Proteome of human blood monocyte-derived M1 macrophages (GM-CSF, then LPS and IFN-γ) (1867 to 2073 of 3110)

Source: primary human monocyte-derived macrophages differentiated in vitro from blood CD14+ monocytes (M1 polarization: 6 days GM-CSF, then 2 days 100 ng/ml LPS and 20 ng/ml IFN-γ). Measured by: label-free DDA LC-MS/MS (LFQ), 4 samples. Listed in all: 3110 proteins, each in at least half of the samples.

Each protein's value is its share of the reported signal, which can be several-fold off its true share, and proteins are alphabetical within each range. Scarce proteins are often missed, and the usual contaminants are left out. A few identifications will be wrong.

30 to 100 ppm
ABCE1 (ATP-binding cassette sub-family E member 1); ABCF1 (ATP-binding cassette sub-family F member 1); ACSS2 (Acetyl-coenzyme A synthetase, cytoplasmic); ACTR10 (Actin-related protein 10); ACTR1B (Beta-centractin); AGA (N(4)-(beta-N-acetylglucosaminyl)-L-asparaginase); AIP (AH receptor-interacting protein); AMPD3 (AMP deaminase 3); ANKRD44 (Serine/threonine-protein phosphatase 6 regulatory ankyrin repeat subunit B); ANO6 (Anoctamin-6); AP3D1 (AP-3 complex subunit delta-1); ARFGEF1 (Brefeldin A-inhibited guanine nucleotide-exchange protein 1); ARHGEF10L (Rho guanine nucleotide exchange factor 10-like protein); ARHGEF6 (Rho guanine nucleotide exchange factor 6); ARMC10 (Armadillo repeat-containing protein 10); ARPIN (Arpin); ASAP1 (Arf-GAP with SH3 domain, ANK repeat and PH domain-containing protein 1).
ATP2B4 (Plasma membrane calcium-transporting ATPase 4); BCAP29 (B-cell receptor-associated protein 29); BLMH (Bleomycin hydrolase); BTK (Tyrosine-protein kinase BTK); C8orf82 (UPF0598 protein C8orf82); CARD19 (Caspase recruitment domain-containing protein 19); CARS2 (Probable cysteine--tRNA ligase, mitochondrial); CASP3 (Caspase-3); CD163 (Scavenger receptor cysteine-rich type 1 protein M130); CD180 (CD180 antigen); CD53 (Leukocyte surface antigen CD53); CEBPB (CCAAT/enhancer-binding protein beta); CELF2 (CUGBP Elav-like family member 2); CHCHD2/CHCHD2P9 (Coiled-coil-helix-coiled-coil-helix domain-containing protein 2); CHD4 (Chromodomain-helicase-DNA-binding protein 4); CHERP (Calcium homeostasis endoplasmic reticulum protein); CHMP5 (Charged multivesicular body protein 5).
CIAO1 (Probable cytosolic iron-sulfur protein assembly protein CIAO1); CLPP (ATP-dependent Clp protease proteolytic subunit, mitochondrial); CLPX (ATP-dependent clpX-like chaperone, mitochondrial); CMTR1 (Cap-specific mRNA (nucleoside-2'-O-)-methyltransferase 1); COMMD3 (COMM domain-containing protein 3); COPS2 (COP9 signalosome complex subunit 2); COPS3 (COP9 signalosome complex subunit 3); COQ5 (2-methoxy-6-polyprenyl-1,4-benzoquinol methylase, mitochondrial); CTBP1 (C-terminal-binding protein 1); CTNND1 (Catenin delta-1); CUL2 (Cullin-2); CXCL10 (C-X-C motif chemokine 10); CXCL16 (C-X-C motif chemokine 16); CYP20A1 (Cytochrome P450 20A1); DAP3 (Small ribosomal subunit protein mS29); DCTN3 (Dynactin subunit 3); DCUN1D1 (DCN1-like protein 1).
DDX46 (Probable ATP-dependent RNA helicase DDX46); DGLUCY (D-glutamate cyclase, mitochondrial); DKC1 (H/ACA ribonucleoprotein complex subunit DKC1); DLGAP4 (Disks large-associated protein 4); DNAJC10 (DnaJ homolog subfamily C member 10); EBI3 (Interleukin-27 subunit beta); EHBP1L1 (EH domain-binding protein 1-like protein 1); EIF3G (Eukaryotic translation initiation factor 3 subunit G); EIF4G2 (Eukaryotic translation initiation factor 4 gamma 2); EIF5B (Eukaryotic translation initiation factor 5B); ENDOD1 (Endonuclease domain-containing 1 protein); ENOPH1 (Enolase-phosphatase E1); EPN1 (Epsin-1); EPS15 (Epidermal growth factor receptor substrate 15); ERLIN1 (Erlin-1); FARSA (Phenylalanine--tRNA ligase alpha subunit); FDXR (NADPH:adrenodoxin oxidoreductase, mitochondrial).
FECH (Ferrochelatase, mitochondrial); FNDC3A (Fibronectin type-III domain-containing protein 3A); GBF1 (Golgi-specific brefeldin A-resistance guanine nucleotide exchange factor 1); GGH (Gamma-glutamyl hydrolase); GIMAP1 (GTPase IMAP family member 1); GIMAP4 (GTPase IMAP family member 4); GIMAP5 (GTPase IMAP family member 5); GMIP (GEM-interacting protein); GMPPB (Mannose-1-phosphate guanylyltransferase catalytic subunit beta); GNAQ (Guanine nucleotide-binding protein G(q) subunit alpha); GOLGA3 (Golgin subfamily A member 3); GOLGB1 (Golgin subfamily B member 1); GOT1 (Aspartate aminotransferase, cytoplasmic); GPX4 (Phospholipid hydroperoxide glutathione peroxidase GPX4); GSTZ1 (Maleylacetoacetate isomerase); HAGH (Hydroxyacylglutathione hydrolase, mitochondrial); HCFC1 (Host cell factor 1).
HDAC2 (Histone deacetylase 2); HDHD5 (Haloacid dehalogenase-like hydrolase domain-containing 5); HELZ2 (3'-5' exoribonuclease HELZ2); HUWE1 (E3 ubiquitin-protein ligase HUWE1); ICAM3 (Intercellular adhesion molecule 3); IDI1 (Isopentenyl-diphosphate Delta-isomerase 1); IKBIP (Inhibitor of nuclear factor kappa-B kinase-interacting protein); IL18 (Interleukin-18); ISOC1 (Isochorismatase domain-containing protein 1); ITPR2 (Inositol 1,4,5-trisphosphate-gated calcium channel ITPR2); ITPRIP (Inositol 1,4,5-trisphosphate receptor-interacting protein); KDSR (3-ketodihydrosphingosine reductase); KGD4 (Alpha-ketoglutarate dehydrogenase component 4); KYAT3 (Kynurenine--oxoglutarate transaminase 3); LILRA6 (Leukocyte immunoglobulin-like receptor subfamily A member 6); LMF2 (Lipase maturation factor 2); LRP1 (Prolow-density lipoprotein receptor-related protein 1).
LSM4 (U6 snRNA-associated Sm-like protein LSm4); LUC7L2 (Putative RNA-binding protein Luc7-like 2); LUC7L3 (Luc7-like protein 3); LYPLA2 (Acyl-protein thioesterase 2); LYPLAL1 (Lysophospholipase-like protein 1); MAOA (Amine oxidase [flavin-containing] A); MAP2K2 (Dual specificity mitogen-activated protein kinase kinase 2); MAP2K3 (Dual specificity mitogen-activated protein kinase kinase 3); MICU1 (Calcium uptake protein 1, mitochondrial); MOB4 (MOB-like protein phocein); MRPL11 (Large ribosomal subunit protein uL11m); MRPS16 (Small ribosomal subunit protein bS16m); MSRA (Mitochondrial peptide methionine sulfoxide reductase); MT-CO1 (Cytochrome c oxidase subunit 1); MTCH1 (Mitochondrial carrier homolog 1); NAAA (N-acylethanolamine-hydrolyzing acid amidase); NDUFA5 (NADH dehydrogenase [ubiquinone] 1 alpha subcomplex subunit 5).
NDUFA6 (NADH dehydrogenase [ubiquinone] 1 alpha subcomplex subunit 6); NEK9 (Serine/threonine-protein kinase Nek9); NIPSNAP1 (Protein NipSnap homolog 1); NME3 (Nucleoside diphosphate kinase 3); NSUN2 (RNA cytosine C(5)-methyltransferase NSUN2); NUP54 (Nucleoporin p54); OSTM1 (Osteopetrosis-associated transmembrane protein 1); PAPSS1 (Bifunctional 3'-phosphoadenosine 5'-phosphosulfate synthase 1); PBDC1 (Protein PBDC1); PBXIP1 (Pre-B-cell leukemia transcription factor-interacting protein 1); PDP1 ([Pyruvate dehydrogenase [acetyl-transferring]]-phosphatase 1, mitochondrial); PIGK (GPI-anchor transamidase); PIGS (GPI-anchor transamidase component PIGS); PIP4P1 (Type 1 phosphatidylinositol 4,5-bisphosphate 4-phosphatase); PLRG1 (Pleiotropic regulator 1); PLXNB2 (Plexin-B2); PMPCB (Mitochondrial-processing peptidase subunit beta).
PPCS (Phosphopantothenate--cysteine ligase); PPID (Peptidyl-prolyl cis-trans isomerase D); PPP1R12A (Protein phosphatase 1 regulatory subunit 12A); PPP2R2A (Serine/threonine-protein phosphatase 2A 55 kDa regulatory subunit B alpha isoform); PPP2R5D (Serine/threonine-protein phosphatase 2A 56 kDa regulatory subunit delta isoform); PPP3CA (Protein phosphatase 3 catalytic subunit alpha); PRP4K (Serine/threonine-protein kinase PRP4 homolog); PRRC1 (Protein PRRC1); PSMD5 (26S proteasome non-ATPase regulatory subunit 5); PSMD9 (26S proteasome non-ATPase regulatory subunit 9); PSPC1 (Paraspeckle component 1); PTGS1 (Prostaglandin G/H synthase 1); PTGS2 (Prostaglandin G/H synthase 2); PURA (Transcriptional activator protein Pur-alpha); PVR (Poliovirus receptor); QDPR (Dihydropteridine reductase); QKI (KH domain-containing RNA-binding protein QKI).
RAB7B (Ras-related protein Rab-7b); RAP1GDS1 (Rap1 GTPase-GDP dissociation stimulator 1); RETREG2 (Reticulophagy regulator 2); RGS19 (Regulator of G-protein signaling 19); RHOF (Rho-related GTP-binding protein RhoF); RIPK2 (Receptor-interacting serine/threonine-protein kinase 2); RO60 (RNA-binding protein RO60); RPA2 (Replication protein A 32 kDa subunit); RRP12 (RRP12-like protein); RTCA (RNA 3'-terminal phosphate cyclase); RTRAF (RNA transcription, translation and transport factor protein); SAMD9L (Sterile alpha motif domain-containing protein 9-like); SART3 (Spliceosome associated factor 3, U4/U6 recycling protein); SCAMP1 (Secretory carrier-associated membrane protein 1); SEC11C (Signal peptidase complex catalytic subunit SEC11C); SEC23IP (SEC23-interacting protein); SH3GLB1 (Endophilin-B1).
SLC35E1 (Solute carrier family 35 member E1); SLC35F6 (Solute carrier family 35 member F6); SMARCC2 (SWI/SNF complex subunit SMARCC2); SNX9 (Sorting nexin-9); SON (Protein SON); SPAG9 (C-Jun-amino-terminal kinase-interacting protein 4); SPECC1 (Cytospin-B); SPNS1 (Protein spinster homolog 1); SRP72 (Signal recognition particle subunit SRP72); SRRM1 (Serine/arginine repetitive matrix protein 1); SRRM2 (Serine/arginine repetitive matrix protein 2); SRSF10/SRSF12 (Serine/arginine-rich splicing factor 10); STAT6 (Signal transducer and activator of transcription 6); TK2 (Thymidine kinase 2, mitochondrial); TMED1 (Transmembrane emp24 domain-containing protein 1); TMUB2 (Transmembrane and ubiquitin-like domain-containing protein 2); TPMT (Thiopurine S-methyltransferase).
TRAFD1 (TRAF-type zinc finger domain-containing protein 1); UBA7 (Ubiquitin-like modifier-activating enzyme 7); UBAP2L (Ubiquitin-associated protein 2-like); UBE2J1 (Ubiquitin-conjugating enzyme E2 J1); UBR4 (E3 ubiquitin-protein ligase UBR4); UCHL5 (Ubiquitin carboxyl-terminal hydrolase isozyme L5); UFC1 (Ubiquitin-fold modifier-conjugating enzyme 1); UNC45A (Protein unc-45 homolog A); UPF1 (Regulator of nonsense transcripts 1); USP39 (Ubiquitin carboxyl-terminal hydrolase 39); VPS33A (Vacuolar protein sorting-associated protein 33A); VPS35L (VPS35 endosomal protein-sorting factor-like); VPS4A (Vacuolar protein sorting-associated protein 4A); WASHC5 (WASH complex subunit 5); WDR11 (WD repeat-containing protein 11); XRN2 (5'-3' exoribonuclease 2); YKT6 (Synaptobrevin homolog YKT6).
YTHDF2 (YTH domain-containing family protein 2); ZFPL1 (Zinc finger protein-like 1); ZFYVE16 (Zinc finger FYVE domain-containing protein 16).